**17S U2 SnRNP complex component HTATSF1 (Htatsf1), Rattus norvegicus [D4A997]**

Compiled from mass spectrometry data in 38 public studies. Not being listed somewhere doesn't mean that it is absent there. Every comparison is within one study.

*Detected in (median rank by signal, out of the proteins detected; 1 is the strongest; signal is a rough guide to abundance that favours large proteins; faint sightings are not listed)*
  heart primordium; no. 910 of 7200 (1 study)
  primitive heart tube; no. 1200 of 7100 (1 study)
  INS-1E cells; no. 1900 of 10000 (1 study)
  neurointermediate lobe of pituitary; no. 1800 of 7400 (2 studies, 1700 to 2000)
  INS-1 cells; no. 1600 of 5000 (1 study)
  oligodendrocyte precursor cells; no. 1500 of 3400 (1 study)
  cardiomyocytes; no. 2000 of 4700 (2 studies, 1800 to 2200)
  liver; no. 1900 of 4100 (4 studies, 1200 to 3000)
  thymus; no. 1800 of 3800 (1 study)
  cultured neuronal cells; no. 2400 of 6300 (1 study)
  lung; no. 2800 of 7600 (2 studies, 2300 to 3300)
  atrial cardiomyocytes; no. 2200 of 4400 (1 study)
  PC12 cells; no. 2100 of 3700 (2 studies, 1700 to 2500)
  hippocampus; no. 2800 of 6800 (4 studies, 2100 to 4500)
  heart; no. 3000 of 6500 (2 studies, 2100 to 3900)
  bone marrow mesenchymal stromal cells; no. 3200 of 7300 (1 study)
  R28 cells; no. 2400 of 4200 (1 study)
  NR8383 cells; no. 3000 of 6000 (1 study)
  testis; no. 3000 of 5600 (1 study)
  glomerulus; no. 3300 of 6200 (1 study)
  spinal cord; no. 3500 of 6700 (2 studies, 2900 to 4100)
  kidney; no. 4100 of 7600 (2 studies)
  kidney tubules; no. 3800 of 5900 (1 study)
  right atrium; no. 3800 of 5700 (1 study)

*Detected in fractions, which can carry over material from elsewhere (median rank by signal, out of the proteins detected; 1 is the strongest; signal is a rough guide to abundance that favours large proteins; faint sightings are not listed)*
  INS-1E cells, membranes; no. 1300 of 9300 (1 study)
  INS-1E cells, nucleus; no. 1900 of 9300 (1 study)

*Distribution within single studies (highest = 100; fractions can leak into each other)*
  fractions of INS-1E cells: membranes 100, nucleus 79, whole 74, cytoplasm 40

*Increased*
  3 days of differentiation vs undifferentiated myoblasts [membrane-enriched fraction of rat L6 myoblast cell line differentiated into myotubes]: 1.5× (n=3)
  7-day myotubes vs undifferentiated myoblasts [membrane-enriched fraction of rat L6 myoblast cell line differentiated into myotubes]: 1.6× (n=3)
  Torin1 vs untreated, wild type [rat RCS chondrosarcoma cells]: 1.6× (n=4)

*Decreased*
  angiotumoroid (tumor cells plus microvascular fragments) vs tumor cell spheroid [angiotumoroids of primary rat breast tumor cells co-cultured with adipose-derived microvascular fragments in low-attachment culture vs spheroids of primary rat breast tumor cells grown in low-attachment culture]: 1.9× (n=4)
  angiotumoroid (tumor cells plus microvascular fragments) vs microvascular fragment spheroid [angiotumoroids of primary rat breast tumor cells co-cultured with adipose-derived microvascular fragments in low-attachment culture vs spheroids of rat adipose-derived microvascular fragments grown in low-attachment culture]: 1.7× (n=4)

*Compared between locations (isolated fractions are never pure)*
  cytoplasm vs total lysate [Rattus norvegicus INS-1E cells]: 2.3× lower (n=3)

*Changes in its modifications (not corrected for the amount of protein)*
  S2 phosphorylation (D4A997): hyperosmotic stress vs untreated [differentiated rat L6 myotubes]: 1.6× higher (n=3)
  S241 phosphorylation (D4A997): thapsigargin vs untreated [differentiated rat L6 myotubes]: quantified only in thapsigargin (n=4)
  S441 phosphorylation (D4A997): hyperosmotic stress vs untreated [differentiated rat L6 myotubes]: 4.9× higher (n=3)
  S546 phosphorylation (D4A997): myocardial hypertrophy and fibrosis model vs control [rat cardiac cells in an in vitro model of myocardial hypertrophy and fibrosis]: 2.4× lower (n=3)
  S698 phosphorylation (D4A997): myocardial hypertrophy and fibrosis model vs control [rat cardiac cells in an in vitro model of myocardial hypertrophy and fibrosis]: 1.5× lower (n=3)
  S716 phosphorylation (D4A997): tacrolimus vs DMSO/PEG vehicle [kidney of Wistar rats]: 1.3× lower (n=5)
  T748 phosphorylation (D4A997): aripiprazole vs untreated [differentiated rat L6 myotubes]: 1.9× higher (n=4)
  T748 phosphorylation (D4A997): hyperosmotic stress vs untreated [differentiated rat L6 myotubes]: 7.8× lower (n=3)